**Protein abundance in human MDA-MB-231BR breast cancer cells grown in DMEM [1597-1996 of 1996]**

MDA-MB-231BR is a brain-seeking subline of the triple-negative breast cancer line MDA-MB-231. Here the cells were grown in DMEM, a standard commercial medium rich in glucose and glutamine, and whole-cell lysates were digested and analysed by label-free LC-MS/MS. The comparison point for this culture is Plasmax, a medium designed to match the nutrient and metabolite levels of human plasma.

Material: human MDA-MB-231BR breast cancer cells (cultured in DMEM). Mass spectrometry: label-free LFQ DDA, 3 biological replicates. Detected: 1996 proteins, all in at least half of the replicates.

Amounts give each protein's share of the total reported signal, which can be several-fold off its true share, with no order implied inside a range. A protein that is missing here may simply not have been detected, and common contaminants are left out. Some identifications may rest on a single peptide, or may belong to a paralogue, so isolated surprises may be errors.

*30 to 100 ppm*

| gene | name |
| --- | --- |
| AAGAB | Alpha- and gamma-adaptin-binding protein p34 |
| ACLY | ATP-citrate synthase |
| ACTBL2 | Beta-actin-like protein 2 |
| ADH5 | Alcohol dehydrogenase class-3 |
| ADSS |  |
| AFG3L2 | Mitochondrial inner membrane m-AAA protease component AFG3L2 |
| AK1 | Adenylate kinase isoenzyme 1 |
| AKR1A1 | Aldo-keto reductase family 1 member A1 |
| AKT1S1 | Proline-rich AKT1 substrate 1 |
| ALDH1B1 | Aldehyde dehydrogenase X, mitochondrial |
| AMPD2 | AMP deaminase 2 |
| ANLN | Anillin |
| ARF4 | ADP-ribosylation factor 4 |
| ARG2 | Arginase-2, mitochondrial |
| ARHGEF18 | Rho guanine nucleotide exchange factor 18 |
| ARIH1 | E3 ubiquitin-protein ligase ARIH1 |
| ARPC3 | Actin-related protein 2/3 complex subunit 3 |
| ATP5J2 |  |
| BCAS2 | Pre-mRNA-splicing factor SPF27 |
| CAPZA2 | F-actin-capping protein subunit alpha-2 |
| CCDC47 | PAT complex subunit CCDC47 |
| CDC16 | Cell division cycle protein 16 homolog |
| CDK5RAP3 | CDK5 regulatory subunit-associated protein 3 |
| CDKN2AIP | CDKN2A-interacting protein |
| CDKN2AIPNL | CDKN2AIP N-terminal-like protein |
| CEBPB | CCAAT/enhancer-binding protein beta |
| CETN3 | Centrin-3 |
| CKAP5 | Cytoskeleton-associated protein 5 |
| CNPY4 | Protein canopy homolog 4 |
| COG3 | Conserved oligomeric Golgi complex subunit 3 |
| COPB2 | Coatomer subunit beta' |
| COPS6 | COP9 signalosome complex subunit 6 |
| CORO1B | Coronin-1B |
| CPNE3 | Copine-3 |
| CPSF6 | Cleavage and polyadenylation specificity factor subunit 6 |
| CSPG4 | Chondroitin sulfate proteoglycan 4 |
| CTPS1 | CTP synthase 1 |
| CTSC | Dipeptidyl peptidase 1 |
| DCPS | m7GpppX diphosphatase |
| DCUN1D1 | DCN1-like protein 1 |
| DNM2 | Dynamin-2 |
| DPF2 | Zinc finger protein ubi-d4 |
| DUS3L | tRNA-dihydrouridine(47) synthase [NAD(P)(+)]-like |
| ECI1 | Enoyl-CoA delta isomerase 1, mitochondrial |
| EIF1AX | Eukaryotic translation initiation factor 1A, X-chromosomal |
| ENPP1 | Ectonucleotide pyrophosphatase/phosphodiesterase family member 1 |
| EPHA2 | Ephrin type-A receptor 2 |
| EPT1 |  |
| ESD | S-formylglutathione hydrolase |
| EXOSC7 | Exosome complex component RRP42 |
| G6PD | Glucose-6-phosphate 1-dehydrogenase |
| GAPVD1 | GTPase-activating protein and VPS9 domain-containing protein 1 |
| GBE1 | 1,4-alpha-glucan-branching enzyme |
| GCA | Grancalcin |
| GOT1 | Aspartate aminotransferase, cytoplasmic |
| GPALPP1 | GPALPP motifs-containing protein 1 |
| GPATCH11 | G patch domain-containing protein 11 |
| GTF2A1 | Transcription initiation factor IIA subunit 1 |
| GTF2E1 | General transcription factor IIE subunit 1 |
| GTPBP1 | GTP-binding protein 1 |
| HDDC2 | 5'-deoxynucleotidase HDDC2 |
| HSD17B4 | Peroxisomal multifunctional enzyme type 2 |
| IGFBP7 | Insulin-like growth factor-binding protein 7 |
| IMP3 | U3 small nucleolar ribonucleoprotein protein IMP3 |
| ITGAV | Integrin alpha-V |
| KCTD12 | BTB/POZ domain-containing protein KCTD12 |
| KIF4A | Chromosome-associated kinesin KIF4A |
| KPNA1 | Importin subunit alpha-5 |
| LAMTOR1 | Ragulator complex protein LAMTOR1 |
| LARP4 | La-related protein 4 |
| LEMD3 | Inner nuclear membrane protein Man1 |
| LGMN | Legumain |
| LIMCH1 | LIM and calponin homology domains-containing protein 1 |
| LIN7C | Protein lin-7 homolog C |
| MAN2A1 | Alpha-mannosidase 2 |
| MARS |  |
| MCM7 | DNA replication licensing factor MCM7 |
| MFAP1 | Microfibrillar-associated protein 1 |
| MFI2 |  |
| MGEA5 |  |
| MNAT1 | CDK-activating kinase assembly factor MAT1 |
| MPHOSPH8 | M-phase phosphoprotein 8 |
| MPST | 3-mercaptopyruvate sulfurtransferase |
| MRGBP | MRG/MORF4L-binding protein |
| MTX2 | Metaxin-2 |
| NDUFA5 | NADH dehydrogenase [ubiquinone] 1 alpha subcomplex subunit 5 |
| NEK10 | Serine/threonine-protein kinase Nek10 |
| NEXN | Nexilin |
| NOP14 | Nucleolar protein 14 |
| NUBP1 | Cytosolic Fe-S cluster assembly factor NUBP1 |
| NUP107 | Nuclear pore complex protein Nup107 |
| OAT | Ornithine aminotransferase, mitochondrial |
| OGT | UDP-N-acetylglucosamine--peptide N-acetylglucosaminyltransferase 110 kDa subunit |
| PAM16 | Mitochondrial import inner membrane translocase subunit TIM16 |
| PAPOLA | Poly(A) polymerase alpha |
| PEX14 | Peroxisomal membrane protein PEX14 |
| PGP | Glycerol-3-phosphate phosphatase |
| PKIA | cAMP-dependent protein kinase inhibitor alpha |
| PLOD3 | Multifunctional procollagen lysine hydroxylase and glycosyltransferase LH3 |
| PLXNB2 | Plexin-B2 |
| PMM2 | Phosphomannomutase 2 |
| POGZ | Pogo transposable element with ZNF domain |
| POLR2C | DNA-directed RNA polymerase II subunit RPB3 |
| PPFIBP1 | Liprin-beta-1 |
| PPIH | Peptidyl-prolyl cis-trans isomerase H |
| PRRC1 | Protein PRRC1 |
| PSMB2 | Proteasome subunit beta type-2 |
| PSMC4 | 26S proteasome regulatory subunit 6B |
| PSMD3 | 26S proteasome non-ATPase regulatory subunit 3 |
| PSMG1 | Proteasome assembly chaperone 1 |
| QSOX2 | Sulfhydryl oxidase 2 |
| RAB34 |  |
| RABEP2 | Rab GTPase-binding effector protein 2 |
| RANBP2 | E3 SUMO-protein ligase RanBP2 |
| RFC1 | Replication factor C subunit 1 |
| RRP12 | RRP12-like protein |
| SCAF1 | Splicing factor, arginine/serine-rich 19 |
| SCRIB |  |
| SEC16A | Protein transport protein Sec16A |
| SEC24A | Protein transport protein Sec24A |
| SH3GL1 | Endophilin-A2 |
| SIN3A | Paired amphipathic helix protein Sin3a |
| SKIV2L2 |  |
| SMTN | Smoothelin |
| SSR3 | Translocon-associated protein subunit gamma |
| SYAP1 | Synapse-associated protein 1 |
| SYMPK | Symplekin |
| TIMM50 | Mitochondrial import inner membrane translocase subunit TIM50 |
| TJP1 | Tight junction protein 1 |
| TMED9 | Transmembrane emp24 domain-containing protein 9 |
| TOMM40 | Mitochondrial import receptor subunit TOM40 homolog |
| TPP2 | Tripeptidyl-peptidase 2 |
| TRIP6 | Thyroid receptor-interacting protein 6 |
| TSC22D1 | TSC22 domain family protein 1 |
| TTLL12 | Tubulin--tyrosine ligase-like protein 12 |
| UBQLN2 | Ubiquilin-2 |
| UBXN4 | UBX domain-containing protein 4 |
| UCK2 | Uridine-cytidine kinase 2 |
| UPF1 | Regulator of nonsense transcripts 1 |
| USP9X | Ubiquitin carboxyl-terminal hydrolase 9X |
| VARS |  |
| VPS37B | Vacuolar protein sorting-associated protein 37B |
| VPS4A | Vacuolar protein sorting-associated protein 4A |
| WASF2 | Actin-binding protein WASF2 |
| WDR1 | WD repeat-containing protein 1 |
| XPNPEP1 | Xaa-Pro aminopeptidase 1 |
| XRCC4 | DNA repair protein XRCC4 |
| ZFR | Zinc finger RNA-binding protein |
| ZNF696 | Zinc finger protein 696 |
| ZNF830 | Zinc finger protein 830 |

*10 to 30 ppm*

| gene name | name |
| --- | --- |
| AAMP | Angio-associated migratory cell protein |
| AATF | Protein AATF |
| ACADVL | Very long-chain specific acyl-CoA dehydrogenase, mitochondrial |
| ACOT1 | Acyl-coenzyme A thioesterase 1 |
| ADA | Adenosine deaminase |
| ADSL | Adenylosuccinate lyase |
| AHCTF1 | Protein ELYS |
| ALDH16A1 | Aldehyde dehydrogenase family 16 member A1 |
| ALDH18A1 | Delta-1-pyrroline-5-carboxylate synthase |
| ALKBH5 | RNA demethylase ALKBH5 |
| ANXA4 | Annexin A4 |
| AP2A1 | AP-2 complex subunit alpha-1 |
| AP2B1 | AP-2 complex subunit beta |
| ARAF | Serine/threonine-protein kinase A-Raf |
| ARHGEF12 | Rho guanine nucleotide exchange factor 12 |
| ARHGEF2 | Rho guanine nucleotide exchange factor 2 |
| ASAP1 | Arf-GAP with SH3 domain, ANK repeat and PH domain-containing protein 1 |
| ASNS | Asparagine synthetase [glutamine-hydrolyzing] |
| ATAD3A | ATPase family AAA domain-containing protein 3A |
| ATP1B1 | Sodium/potassium-transporting ATPase subunit beta-1 |
| ATP5C1 |  |
| ATP6V1C1 | V-type proton ATPase subunit C 1 |
| ATP6V1H | V-type proton ATPase subunit H |
| BAG6 | Large proline-rich protein BAG6 |
| BCAT1 | Branched-chain-amino-acid aminotransferase, cytosolic |
| BCL2L1 | Bcl-2-like protein 1 |
| BDH1 | D-beta-hydroxybutyrate dehydrogenase, mitochondrial |
| BLVRB | Flavin reductase (NADPH) |
| BUD31 | Protein BUD31 homolog |
| C1orf50 | Uncharacterized protein C1orf50 |
| C5orf51 |  |
| CAMK2G | Calcium/calmodulin-dependent protein kinase type II subunit gamma |
| CC2D1A | Coiled-coil and C2 domain-containing protein 1A |
| CD276 | CD276 antigen |
| CEP170 | Centrosomal protein of 170 kDa |
| CHAMP1 | Chromosome alignment-maintaining phosphoprotein 1 |
| CHORDC1 | Cysteine and histidine-rich domain-containing protein 1 |
| CLASP1 | CLIP-associating protein 1 |
| CLDND1 | Claudin domain-containing protein 1 |
| CNP | 2',3'-cyclic-nucleotide 3'-phosphodiesterase |
| COMMD8 | COMM domain-containing protein 8 |
| COMMD9 | COMM domain-containing protein 9 |
| COPA | Coatomer subunit alpha |
| COPS3 | COP9 signalosome complex subunit 3 |
| COPS7A | COP9 signalosome complex subunit 7a |
| DDX1 | ATP-dependent RNA helicase DDX1 |
| DDX3X | ATP-dependent RNA helicase DDX3X |
| DLC1 | Rho GTPase-activating protein 7 |
| DLD | Dihydrolipoyl dehydrogenase, mitochondrial |
| DLGAP4 | Disks large-associated protein 4 |
| DNAAF2 | Protein kintoun |
| DNAJA3 | DnaJ homolog subfamily A member 3, mitochondrial |
| DTYMK | Thymidylate kinase |
| EFTUD2 | 116 kDa U5 small nuclear ribonucleoprotein component |
| EHMT2 | Histone-lysine N-methyltransferase EHMT2 |
| EIF2AK2 | Interferon-induced, double-stranded RNA-activated protein kinase |
| ELMO2 | Engulfment and cell motility protein 2 |
| EMD | Emerin |
| ERBB2IP |  |
| ERC1 | ELKS/Rab6-interacting/CAST family member 1 |
| ESYT1 | Extended synaptotagmin-1 |
| ESYT2 | Extended synaptotagmin-2 |
| ETFA | Electron transfer flavoprotein subunit alpha, mitochondrial |
| EXOC5 | Exocyst complex component 5 |
| FEZ2 | Fasciculation and elongation protein zeta-2 |
| FKBP5 | Peptidyl-prolyl cis-trans isomerase FKBP5 |
| FLOT1 | Flotillin-1 |
| FNBP1L | Formin-binding protein 1-like |
| FSCN1 | Fascin |
| GADD45GIP1 | Large ribosomal subunit protein mL64 |
| GARS |  |
| GDI1 | Rab GDP dissociation inhibitor alpha |
| GEMIN5 | Gem-associated protein 5 |
| GFPT1 | Glutamine--fructose-6-phosphate aminotransferase [isomerizing] 1 |
| GIGYF2 | GRB10-interacting GYF protein 2 |
| GINS4 | DNA replication complex GINS protein SLD5 |
| GLMN | Glomulin |
| GLTP | Glycolipid transfer protein |
| GTF3C3 | General transcription factor 3C polypeptide 3 |
| GTPBP3 | 5-taurinomethyluridine-[tRNA] synthase subunit GTPB3, mitochondrial |
| HAT1 | Histone acetyltransferase type B catalytic subunit |
| HBS1L | HBS1-like protein |
| HIRIP3 | HIRA-interacting protein 3 |
| HMBS | Porphobilinogen deaminase |
| HS1BP3 | HCLS1-binding protein 3 |
| HTRA2 | Serine protease HTRA2, mitochondrial |
| IAH1 | Isoamyl acetate-hydrolyzing esterase 1 homolog |
| IARS |  |
| INPPL1 | Phosphatidylinositol 3,4,5-trisphosphate 5-phosphatase 2 |
| ISCU | Iron-sulfur cluster assembly enzyme ISCU |
| ISG15 | Ubiquitin-like protein ISG15 |
| IWS1 | Protein IWS1 homolog |
| JMJD6 | Bifunctional arginine demethylase and lysyl-hydroxylase JMJD6 |
| JUND | Transcription factor JunD |
| KANK2 | KN motif and ankyrin repeat domain-containing protein 2 |
| KRR1 | KRR1 small subunit processome component homolog |
| LARP4B | La-related protein 4B |
| LEPRE1 |  |
| LIMS1 | LIM and senescent cell antigen-like-containing domain protein 1 |
| LUC7L2 | Putative RNA-binding protein Luc7-like 2 |
| LUC7L3 | Luc7-like protein 3 |
| MAP7D1 | MAP7 domain-containing protein 1 |
| MAPK1 | Mitogen-activated protein kinase 1 |
| MCM5 | DNA replication licensing factor MCM5 |
| MRPL1 | Large ribosomal subunit protein uL1m |
| MRPL40 | Large ribosomal subunit protein mL40 |
| MRPS22 | Small ribosomal subunit protein mS22 |
| MRPS23 | Small ribosomal subunit protein mS23 |
| MRPS27 | Small ribosomal subunit protein mS27 |
| MSH6 | DNA mismatch repair protein Msh6 |
| MTX1 | Metaxin-1 |
| MVP | Major vault protein |
| MYBBP1A | Myb-binding protein 1A |
| MYO1C | Unconventional myosin-Ic |
| NAF1 | H/ACA ribonucleoprotein complex non-core subunit NAF1 |
| NCAPG | Condensin complex subunit 3 |
| NDUFA2 | NADH dehydrogenase [ubiquinone] 1 alpha subcomplex subunit 2 |
| NDUFS2 | NADH dehydrogenase [ubiquinone] iron-sulfur protein 2, mitochondrial |
| NDUFS8 | NADH dehydrogenase [ubiquinone] iron-sulfur protein 8, mitochondrial |
| NEDD1 | Protein NEDD1 |
| NELFB | Negative elongation factor B |
| NFYA | Nuclear transcription factor Y subunit alpha |
| NGLY1 | Peptide-N(4)-(N-acetyl-beta-glucosaminyl)asparagine amidase |
| NOA1 | Nitric oxide-associated protein 1 |
| NOLC1 | Nucleolar and coiled-body phosphoprotein 1 |
| NOSIP | Nitric oxide synthase-interacting protein |
| NR2C2AP | Nuclear receptor 2C2-associated protein |
| NT5DC1 | 5'-nucleotidase domain-containing protein 1 |
| NUP153 | Nuclear pore complex protein Nup153 |
| OXCT1 | Succinyl-CoA:3-ketoacid coenzyme A transferase 1, mitochondrial |
| OXR1 | Oxidation resistance protein 1 |
| PARN | Poly(A)-specific ribonuclease PARN |
| PDCD6 | Programmed cell death protein 6 |
| PFDN6 | Prefoldin subunit 6 |
| PITPNA | Phosphatidylinositol transfer protein alpha isoform |
| PITPNB | Phosphatidylinositol transfer protein beta isoform |
| PLOD1 | Procollagen-lysine,2-oxoglutarate 5-dioxygenase 1 |
| PNMA2 | Paraneoplastic antigen Ma2 |
| POLDIP3 | Polymerase delta-interacting protein 3 |
| PPIF | Peptidyl-prolyl cis-trans isomerase F, mitochondrial |
| PPM1B | Protein phosphatase 1B |
| PPP1R18 | Phostensin |
| PPP1R8 | Nuclear inhibitor of protein phosphatase 1 |
| PPP2R5D | Serine/threonine-protein phosphatase 2A 56 kDa regulatory subunit delta isoform |
| PPP4R1 | Serine/threonine-protein phosphatase 4 regulatory subunit 1 |
| PRKDC | DNA-dependent protein kinase catalytic subunit |
| PRMT5 | Protein arginine N-methyltransferase 5 |
| PSAT1 | Phosphoserine aminotransferase |
| PSMF1 | Proteasome inhibitor PI31 subunit |
| PTX3 | Pentraxin-related protein PTX3 |
| PURB | Transcriptional regulator protein Pur-beta |
| RAB18 | Ras-related protein Rab-18 |
| RABEP1 | Rab GTPase-binding effector protein 1 |
| RABL6 | Rab-like protein 6 |
| RBMXL1 | RNA binding motif protein, X-linked-like-1 |
| RIF1 | Telomere-associated protein RIF1 |
| RILPL1 | RILP-like protein 1 |
| RIN1 | Ras and Rab interactor 1 |
| RMDN1 | Regulator of microtubule dynamics protein 1 |
| RNMT | mRNA cap guanine-N(7) methyltransferase |
| RNPEP | Aminopeptidase B |
| RPA1 | Replication protein A 70 kDa DNA-binding subunit |
| RPN2 | Dolichyl-diphosphooligosaccharide--protein glycosyltransferase subunit 2 |
| RPS23 | Small ribosomal subunit protein uS12 |
| SAMM50 | Sorting and assembly machinery component 50 homolog |
| SCAMP2 | Secretory carrier-associated membrane protein 2 |
| SEC11A | Signal peptidase complex catalytic subunit SEC11A |
| SEC23A | Protein transport protein Sec23A |
| SERPINE2 | Glia-derived nexin |
| SH3BGR | SH3 domain-binding glutamic acid-rich protein |
| SH3GLB2 | Endophilin-B2 |
| SHARPIN | Sharpin |
| SLC2A1 | Solute carrier family 2, facilitated glucose transporter member 1 |
| SLC4A1AP | Kanadaptin |
| SNRPB | Small nuclear ribonucleoprotein-associated proteins B and B' |
| SPECC1L | Cytospin-A |
| SPR | Sepiapterin reductase |
| SRP68 | Signal recognition particle subunit SRP68 |
| SSU72 | RNA polymerase II subunit A C-terminal domain phosphatase SSU72 |
| STAT1 | Signal transducer and activator of transcription 1-alpha/beta |
| STX10 | Syntaxin-10 |
| TBC1D13 | TBC1 domain family member 13 |
| TBC1D23 | TBC1 domain family member 23 |
| TBCD | Tubulin-specific chaperone D |
| TBCE | Tubulin-specific chaperone E |
| TDRKH | Tudor and KH domain-containing protein |
| TGIF2LX | Homeobox protein TGIF2LX |
| TMED10 | Transmembrane emp24 domain-containing protein 10 |
| TOLLIP | Toll-interacting protein |
| TRMT10C | tRNA methyltransferase 10 homolog C |
| TSSC4 | U5 small nuclear ribonucleoprotein TSSC4 |
| TTC19 | Tetratricopeptide repeat protein 19, mitochondrial |
| TTC38 | Tetratricopeptide repeat protein 38 |
| TUBG1 | Tubulin gamma-1 chain |
| TWF1 | Twinfilin-1 |
| UAP1 | UDP-N-acetylhexosamine pyrophosphorylase |
| UBAP2 | Ubiquitin-associated protein 2 |
| UBQLN4 | Ubiquilin-4 |
| UMPS | Uridine 5'-monophosphate synthase |
| USP11 | Ubiquitin carboxyl-terminal hydrolase 11 |
| USP39 | Ubiquitin carboxyl-terminal hydrolase 39 |
| UTRN | Utrophin |
| VTI1B | Vesicle transport through interaction with t-SNAREs homolog 1B |
| VWA3A | von Willebrand factor A domain-containing protein 3A |
| WARS |  |
| WDR61 |  |
| XPO5 | Exportin-5 |
| ZC3H4 | Zinc finger CCCH domain-containing protein 4 |
| ZSCAN18 | Zinc finger and SCAN domain-containing protein 18 |
| ZW10 | Centromere/kinetochore protein zw10 homolog |

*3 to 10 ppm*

| gene | protein name |
| --- | --- |
| ACACA | Acetyl-CoA carboxylase 1 |
| AEBP2 | Zinc finger protein AEBP2 |
| AIMP2 | Aminoacyl tRNA synthase complex-interacting multifunctional protein 2 |
| AP3D1 | AP-3 complex subunit delta-1 |
| ARMC9 | LisH domain-containing protein ARMC9 |
| BMP2K | BMP-2-inducible protein kinase |
| CCDC22 | Coiled-coil domain-containing protein 22 |
| CYP51A1 | Lanosterol 14-alpha demethylase |
| DERL1 | Derlin-1 |
| DNAJC11 | DnaJ homolog subfamily C member 11 |
| EFTUD1 |  |
| FABP3 | Fatty acid-binding protein, heart |
| HYI | Putative hydroxypyruvate isomerase |
| ILKAP | Integrin-linked kinase-associated serine/threonine phosphatase 2C |
| IPO9 | Importin-9 |
| LAGE3 | EKC/KEOPS complex subunit LAGE3 |
| MMS19 | MMS19 nucleotide excision repair protein homolog |
| MNT | Max-binding protein MNT |
| MRPS7 | Small ribosomal subunit protein uS7m |
| NOL4L | Nucleolar protein 4-like |
| NOM1 | Nucleolar MIF4G domain-containing protein 1 |
| OSBPL8 | Oxysterol-binding protein-related protein 8 |
| OSTF1 | Osteoclast-stimulating factor 1 |
| PPME1 | Protein phosphatase methylesterase 1 |
| PPP1R10 | Serine/threonine-protein phosphatase 1 regulatory subunit 10 |
| RAB10 | Ras-related protein Rab-10 |
| RAB21 | Ras-related protein Rab-21 |
| RAPH1 | Ras-associated and pleckstrin homology domains-containing protein 1 |
| SEC61G | Protein transport protein Sec61 subunit gamma |
| SNX4 | Sorting nexin-4 |
| SPC25 | Kinetochore protein Spc25 |
| SUMF2 | Inactive C-alpha-formylglycine-generating enzyme 2 |
| TCEAL3 | Transcription elongation factor A protein-like 3 |
| TXNRD1 | Thioredoxin reductase 1, cytoplasmic |
| UQCC1 | Ubiquinol-cytochrome c reductase complex assembly factor 1 |
| WDR36 | WD repeat-containing protein 36 |
| XPOT | Exportin-T |
| YME1L1 | ATP-dependent zinc metalloprotease YME1L1 |

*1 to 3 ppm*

| symbol | description |
| --- | --- |
| HSPA6 | Heat shock 70 kDa protein 6 |
| PNMA1 | Paraneoplastic antigen Ma1 |